# Proteome changes in Synechocystis sp. PCC 6803 after CRISPRi knockdown of native Rubisco [1-322 of 966]

In Synechocystis sp. PCC 6803, CRISPR interference (dCas9 with two guide RNAs) was used to repress the rbcLXS operon encoding the native Form I Rubisco. This operon is essential for growth. Knockdown cells were compared with cells carrying dCas9 alone, both induced with anhydrotetracycline and grown on 5% CO2 without oxygen.

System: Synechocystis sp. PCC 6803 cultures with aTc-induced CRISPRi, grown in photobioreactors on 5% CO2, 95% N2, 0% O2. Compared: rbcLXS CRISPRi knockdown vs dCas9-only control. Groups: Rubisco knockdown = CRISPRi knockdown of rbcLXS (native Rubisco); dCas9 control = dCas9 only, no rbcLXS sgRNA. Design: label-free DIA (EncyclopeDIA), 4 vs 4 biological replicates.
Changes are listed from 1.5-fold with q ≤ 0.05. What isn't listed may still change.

Of 1483 proteins compared, 472 were higher and 494 lower in “Rubisco knockdown” than in “dCas9 control”.

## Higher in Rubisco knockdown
* hsp17 16.6 kDa small heat shock protein, molecular chaperon  88×
* slr1167 Uncharacterized oxidoreductase slr1167  30×
* ccmL Carboxysome shell vertex protein CcmL  28×
* phaP Phasin PhaP  28×
* slr1512 Slr1512 protein  27×
* ssl1533 Ssl1533 protein  23×
* sll1735 Uncharacterized protein sll1735  20×
* slr0967 Slr0967 protein  19×
* slr1218 Slr1218 protein  18×
* ssl0352 Ssl0352 protein  17×
* ccmK2 Carboxysome shell protein CcmK2  16×
* sll1892 Sll1892 protein  16×
* lpxC UDP-3-O-acyl-N-acetylglucosamine deacetylase  14×
* sll1863 Sll1863 protein  14×
* ssr1528 Ssr1528 protein  14×
* slr1037 CheY subfamily  12×
* ndhO NAD(P)H-quinone oxidoreductase subunit O  12×
* ssr0693 Ssr0693 protein  12×
* ssr6048 Ssr6048 protein  10×
* slr0729 Thylakoid-associated protein slr0729  10×
* sll1862 Sll1862 protein  10×
* ssr1114 Ssr1114 protein  10×
* ssl7038 Ssl7038 protein  10×
* ccmO Carboxysome assembly protein CcmO  9.4×
* sll1769 Thylakoid protein sll1769  9.4×
* ssl8003 Uncharacterized protein  9.4×
* sll0982 Uncharacterized thylakoid-associated protein sll0982  9.3×
* slr1362 Slr1362 protein  9.1×
* slr1232 Slr1232 protein  9.1×
* slr0250 Slr0250 protein  9×
* sll0790 histidine kinase  8.7×
* P74174  8.2×
* rbpA Putative RNA-binding protein RbpA  8.2×
* slr1590 Slr1590 protein  8.2×
* sll1949 Sll1949 protein  7.9×
* slr0065 Slr0065 protein  7.8×
* sll1734 Sll1734 protein  7.8×
* slr0038 Slr0038 protein  7.6×
* slr1612 Slr1612 protein  7.6×
* slr1624 Slr1624 protein  7.5×
* slr0581 Slr0581 protein  7.4×
* sll0630 Sll0630 protein  7.4×
* sll1239 Sll1239 protein  7.4×
* ureB Urease subunit beta  7.3×
* slr0006 L-threonylcarbamoyladenylate synthase  7.3×
* slr0709 RutC family protein slr0709  7.3×
* slr1752 Slr1752 protein  7.2×
* sll0301 Sll0301 protein  7.1×
* rffM UDP-N-acetyl-D-mannosaminuronic acid transferase  7×
* sphX Protein SphX  7×
* sll0858 Sll0858 protein  6.9×
* slr2000 Slr2000 protein  6.9×
* slr0516 Uncharacterized protein slr0516  6.9×
* sll0925 Uncharacterized protein sll0925  6.9×
* sll5128 Uncharacterized protein  6.7×
* slr0112 Slr0112 protein  6.6×
* slr1767 Slr1767 protein  6.6×
* arsC Glutaredoxin arsenate reductase  6.6×
* ssl7004 Ssl7004 protein  6.5×
* ssl6035 Ssl6035 protein  6.5×
* slr0431 Slr0431 protein  6.4×
* ssl5095 Antitoxin  6.4×
* ssl3044 Hydrogenase component  6.4×
* slr0443 Slr0443 protein  6.4×
* ndhM NAD(P)H-quinone oxidoreductase subunit M  6.3×
* sll0008 Sll0008 protein  6.3×
* slr6044 Slr6044 protein  6.2×
* slr1768 Slr1768 protein  6×
* sll0230 UPF0045 protein sll0230  6×
* mom72 Mitochondrial outer membrane 72K protein  6×
* sll0426 Sll0426 protein  6×
* sll0788 Sll0788 protein  5.9×
* sll1652 Sll1652 protein  5.9×
* sll0005 Uncharacterized protein sll0005  5.8×
* sll0995 Sll0995 protein  5.7×
* ssr1765 UPF0150 protein ssr1765  5.7×
* slr0535 Serine proteinase  5.7×
* ssl1792 Ssl1792 protein  5.7×
* slr0420 Slr0420 protein  5.7×
* slr1220 Slr1220 protein  5.6×
* slr6101 Slr6101 protein  5.6×
* slr1513 Membrane-associated protein slr1513  5.6×
* slr0731 Slr0731 protein  5.6×
* sll0381 Sll0381 protein  5.5×
* sll1940 Sll1940 protein  5.5×
* slr1391 Slr1391 protein  5.5×
* dfa4 Putative diflavin flavoprotein A 4  5.5×
* ycf23 Ycf23 protein  5.4×
* sll1837 Sll1837 protein  5.4×
* sepF Cell division protein SepF  5.3×
* ssr2781 Ssr2781 protein  5.3×
* ftsZ Cell division protein FtsZ  5.3×
* sbpA Sulfate-binding protein  5.2×
* slr1272 Slr1272 protein  5.2×
* sll1292 CheY subfamily  5.2×
* slr1909 NarL subfamily  5.1×
* sll5048 Sll5048 protein  5.1×
* psb28 Photosystem II reaction center Psb28 protein  5×
* slr0572 Slr0572 protein  5×
* ssr3402 Uncharacterized protein ssr3402  4.9×
* sll0162 Sll0162 protein  4.9×
* slr1826 Slr1826 protein  4.9×
* sll5004 Sll5004 protein  4.9×
* ssr1951 Ssr1951 protein  4.9×
* sll1665 Sll1665 protein  4.8×
* slr2144 Slr2144 protein  4.8×
* murF UDP-N-acetylmuramoyl-tripeptide--D-alanyl-D-alanine ligase  4.8×
* tar Methyl-accepting chemotaxis protein II  4.7×
* sll0540 Sll0540 protein  4.7×
* mutS DNA mismatch repair protein MutS  4.6×
* ssl0832 Ssl0832 protein  4.6×
* slr1704 Slr1704 protein  4.5×
* slr2071 Slr2071 protein  4.5×
* slr1926 Slr1926 protein  4.5×
* ccmK1 Carboxysome shell protein CcmK1  4.4×
* slr1104 Slr1104 protein  4.4×
* sll0272 Sll0272 protein  4.4×
* sll0185 Sll0185 protein  4.3×
* slr2025 Slr2025 protein  4.3×
* slr1206 Slr1206 protein  4.3×
* slr0376 Slr0376 protein  4.3×
* slr6043 Slr6043 protein  4.3×
* slr0333 Slr0333 protein  4.3×
* hofG General secretion pathway protein G  4.3×
* slr0955 Uncharacterized tRNA/rRNA methyltransferase slr0955  4.2×
* slr1406 Slr1406 protein  4.2×
* glnB Nitrogen regulatory protein P-II  4.2×
* slr0848 Slr0848 protein  4.2×
* thrC Threonine synthase  4.1×
* sll0614 Sll0614 protein  4.1×
* slr0326 Slr0326 protein  4.1×
* sll1338 Sll1338 protein  4.1×
* slr0953 sucrose-phosphate phosphatase  4.1×
* ssr2857 Ssr2857 protein  4.1×
* slr0058 Slr0058 protein  4.1×
* moxR MoxR protein  4×
* pyrR Bifunctional protein PyrR  4×
* dnaJ1 Chaperone protein DnaJ 1  4×
* ssl1918 Ssl1918 protein  4×
* ycf45 Ycf45 protein  4×
* natB Periplasmic binding protein of ABC transporter for natural amino acids  3.9×
* sll0036 Uncharacterized protein sll0036  3.9×
* sll0577 Sll0577 protein  3.9×
* sll7086 Uncharacterized protein  3.9×
* sll1123 Sll1123 protein  3.9×
* ssl0294 UPF0426 protein ssl0294  3.9×
* sll0921 NarL subfamily  3.8×
* ssl0483 Ssl0483 protein  3.8×
* slr1958 Slr1958 protein  3.8×
* ssl0467 Ssl0467 protein  3.8×
* gspD General secretion pathway protein D  3.8×
* glk Glucokinase  3.8×
* isiB Flavodoxin  3.8×
* slr1661 Slr1661 protein  3.8×
* slr6042 Slr6042 protein  3.7×
* sll1891 Sll1891 protein  3.7×
* ssl1911 Ssl1911 protein  3.7×
* slr0971 Slr0971 protein  3.7×

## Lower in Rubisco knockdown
* cbbL Ribulose bisphosphate carboxylase large chain  33×
* cpcL Photosystem I-associated linker protein CpcL  29×
* moeA Molybdopterin molybdenumtransferase  28×
* hemF Oxygen-dependent coproporphyrinogen-III oxidase  23×
* petB Cytochrome b6  19×
* ndhF NAD(P)H-quinone oxidoreductase chain 5  18×
* speA2 Biosynthetic arginine decarboxylase 2  18×
* ssl3451 Ssl3451 protein  14×
* bioD ATP-dependent dethiobiotin synthetase BioD  12×
* ggt Glutathione hydrolase proenzyme  12×
* cbbS Ribulose bisphosphate carboxylase small subunit  12×
* narB Nitrate reductase  12×
* sll1424 Sll1424 protein  11×
* pbsA1 Heme oxygenase 1  11×
* lysA Diaminopimelate decarboxylase  11×
* cbiL S-adenosyl-methionine: precorrin-2 methyltransferase  10×
* cbiF Precorrin methylase  10×
* slr0912 Slr0912 protein  10×
* slr0992 Putative tRNA (cytidine(34)-2'-O)-methyltransferase  10×
* petE Plastocyanin  10×
* nirA Ferredoxin--nitrite reductase  9.5×
* cpcC2 Phycobilisome 32.1 kDa linker polypeptide, phycocyanin-associated, rod 2  9.3×
* slr7061 CRISPR-associated protein TM1812  9×
* ssl0353 Ssl0353 protein  9×
* sll0638 Sll0638 protein  8.9×
* rpmI Large ribosomal subunit protein bL35  8.5×
* sll0625 Sll0625 protein  8.3×
* slr1815 Slr1815 protein  8.3×
* slr0580 Slr0580 protein  8.3×
* hisI Histidine biosynthesis bifunctional protein HisIE  8.2×
* psbC Photosystem II CP43 reaction center protein  8.1×
* slr1287 Slr1287 protein  7.9×
* ndhD1 NAD(P)H-quinone oxidoreductase chain 4-1  7.8×
* cpcG Phycobilisome rod-core linker polypeptide CpcG  7.7×
* thiL Thiamine-monophosphate kinase  7.7×
* gmhA Phosphoheptose isomerase  7.6×
* slr0378 7-beta-(4-carbaxybutanamido)cephalosporanic acid acylase  7.4×
* slr1507 Slr1507 protein  7.4×
* chlH magnesium chelatase  7.2×
* psaL Photosystem I reaction center subunit XI  6.9×
* sll1071 Sll1071 protein  6.7×
* sll1895 Uncharacterized protein sll1895  6.7×
* psb34 Photosystem II assembly protein Psb34  6.6×
* sll7089 CRISPR-associated RAMP Cmr3  6.5×
* chlP Geranylgeranyl diphosphate reductase  6.4×
* slr0245 Uncharacterized protein slr0245  6.3×
* psaB Photosystem I P700 chlorophyll a apoprotein A2  6.1×
* cpcT Chromophore lyase CpcT/CpeT  6.1×
* malQ 4-alpha-glucanotransferase  6.1×
* gap2 Glyceraldehyde-3-phosphate dehydrogenase 2  6×
* lim17 beta-fructofuranosidase  6×
* ccsA Cytochrome c biogenesis protein CcsA  5.9×
* cysQ inositol-phosphate phosphatase  5.8×
* hemL Glutamate-1-semialdehyde 2,1-aminomutase  5.8×
* cpcC1 Phycobilisome 32.1 kDa linker polypeptide, phycocyanin-associated, rod 1  5.7×
* nrtC Nitrate import ATP-binding protein NrtC  5.7×
* sll0321 Sll0321 protein  5.7×
* panB 3-methyl-2-oxobutanoate hydroxymethyltransferase  5.7×
* sll0938 Aspartate transaminase  5.7×
* glyQ Glycine--tRNA ligase alpha subunit  5.6×
* hemA Glutamyl-tRNA reductase  5.6×
* gloB Hydroxyacylglutathione hydrolase  5.5×
* apcB Allophycocyanin beta chain  5.5×
* secY Protein translocase subunit SecY  5.4×
* ilvG Acetolactate synthase  5.4×
* csd Probable cysteine desulfurase  5.4×
* glgP Alpha-1,4 glucan phosphorylase  5.4×
* ilvA L-threonine dehydratase  5.4×
* hemB Delta-aminolevulinic acid dehydratase  5.3×
* sll1702 Ycf51-like protein  5.3×
* fabZ 3-hydroxyacyl-[acyl-carrier-protein] dehydratase FabZ  5.3×
* pntB NAD(P) transhydrogenase subunit beta  5.3×
* trpS Tryptophan--tRNA ligase  5.3×
* por Light-dependent protochlorophyllide reductase  5.2×
* slr0147 Slr0147 protein  5.2×
* sll1378 Sll1378 protein  5.2×
* glgX Glycogen operon protein GlgX  5.2×
* slr0151 Slr0151 protein  5.2×
* psaF Photosystem I reaction center subunit III  5.2×
* secE Protein translocase subunit SecE  5.1×
* thiC Phosphomethylpyrimidine synthase  5.1×
* thyX Flavin-dependent thymidylate synthase  5×
* psbA2 Photosystem II protein D1 2  5×
* pyrB Aspartate carbamoyltransferase catalytic subunit  4.9×
* slr0380 Slr0380 protein  4.9×
* speA1 Biosynthetic arginine decarboxylase 1  4.9×
* psaA Photosystem I P700 chlorophyll a apoprotein A1  4.9×
* sll0640 Uncharacterized transporter sll0640  4.9×
* degT Pleiotropic regulatory protein  4.9×
* slr1535 Slr1535 protein  4.9×
* nadC Probable nicotinate-nucleotide pyrophosphorylase [carboxylating]  4.9×
* sll6093 ParA family chromosome partitioning protein  4.9×
* chlG Chlorophyll a synthase  4.8×
* gpmB Phosphoglycerate mutase  4.8×
* pdxJ Pyridoxine 5'-phosphate synthase  4.8×
* nadK1 NAD kinase 1  4.7×
* slr0537 Uncharacterized sugar kinase slr0537  4.6×
* purD Phosphoribosylamine--glycine ligase  4.6×
* nrtB Nitrate import permease protein NrtB  4.6×
* pdxH Pyridoxine/pyridoxamine 5'-phosphate oxidase  4.6×
* fabI Enoyl-[acyl-carrier-protein] reductase [NADH] FabI  4.6×
* sll0147 Sll0147 protein  4.6×
* sll0602 Sll0602 protein  4.6×
* slr1895 Slr1895 protein  4.5×
* rpsC Small ribosomal subunit protein uS3  4.5×
* nhaS3 High-affinity Na(+)/H(+) antiporter NhaS3  4.5×
* rplW Large ribosomal subunit protein uL23  4.5×
* chlD Magnesium-chelatase subunit ChlD  4.5×
* rplU Large ribosomal subunit protein bL21  4.4×
* dapF Diaminopimelate epimerase  4.3×
* rplT Large ribosomal subunit protein bL20  4.3×
* cbiT tRNA (guanine(46)-N(7))-methyltransferase  4.3×
* hpf Ribosome hibernation promotion factor  4.2×
* trpG Anthranilate synthase component II  4.1×
* sll0830 Elongation factor G-like protein  4.1×
* plsX Phosphate acyltransferase  4.1×
* hemH Ferrochelatase  4.1×
* slr0468 Slr0468 protein  4.1×
* argD Acetylornithine aminotransferase  4.1×
* nifJ Putative pyruvate-flavodoxin oxidoreductase  4.1×
* slr1343 Slr1343 protein  4.1×
* ahcY Adenosylhomocysteinase  4.1×
* smpB SsrA-binding protein  4.1×
* purC Phosphoribosylaminoimidazole-succinocarboxamide synthase  4×
* cpcB C-phycocyanin beta subunit  4×
* mtnP S-methyl-5'-thioadenosine phosphorylase  4×
* cysK Cysteine synthase  4×
* lysS Lysine--tRNA ligase  4×
* cphB Cyanophycinase  4×
* psbD Photosystem II D2 protein  4×
* sll1178 Uncharacterized protein sll1178  4×
* gltB Ferredoxin-dependent glutamate synthase 1  3.9×
* sll1367 Sll1367 protein  3.9×
* sll0912 ABC transporter  3.9×
* rpsH Small ribosomal subunit protein uS8  3.9×
* fabF 3-oxoacyl-[acyl-carrier-protein] synthase 2  3.9×
* sll1466 Sll1466 protein  3.8×
* slr0626 Slr0626 protein  3.8×
* fabH Beta-ketoacyl-[acyl-carrier-protein] synthase III  3.8×
* sll0887 Sll0887 protein  3.8×
* hemE Uroporphyrinogen decarboxylase  3.8×
* gloA Probable lactoylglutathione lyase  3.8×
* slr0361 Uncharacterized RNA pseudouridine synthase slr0361  3.7×
* frp Fluorescence recovery protein  3.7×
* petA Cytochrome f  3.7×
* slr0787 Bifunctional NMN adenylyltransferase/Nudix hydrolase  3.7×
* trpB Tryptophan synthase beta chain  3.7×
* slr0031 Slr0031 protein  3.7×
* pyrF Orotidine 5'-phosphate decarboxylase  3.7×
* glgC Glucose-1-phosphate adenylyltransferase  3.7×
* slr2124 Short-chain alcohol dehydrogenase family  3.6×
* sir Sulfite reductase [ferredoxin]  3.6×
* sat Sulfate adenylyltransferase  3.6×
* anmK Anhydro-N-acetylmuramic acid kinase  3.6×
* galE UDP-glucose 4-epimerase  3.5×
* hslO 33 kDa chaperonin  3.5×
* folB Probable dihydroneopterin aldolase  3.5×
* slr1983 histidine kinase  3.5×

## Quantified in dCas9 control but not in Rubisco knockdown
* slr0920 Slr0920 protein  4/4 replicates
* nadA Quinolinate synthase  4/4 replicates
* sll0659 Sll0659 protein  4/4 replicates
* sll0385 Putative ABC transporter ATP-binding protein sll0385  4/4 replicates
* slr0401 Spermidine/putrescine-binding periplasmic protein  4/4 replicates
* sll1135 Sll1135 protein  4/4 replicates

Both native Rubisco subunits fall sharply. Because the knockdown strain is starved of carbon fixation and grows poorly, many proteins change, and ribosomal proteins as a group are lower. Stress and storage proteins such as Hsp17 and phasin PhaP rise, along with carboxysome shell proteins CcmL, CcmK2 and CcmO, while nitrate and nitrite reductases fall.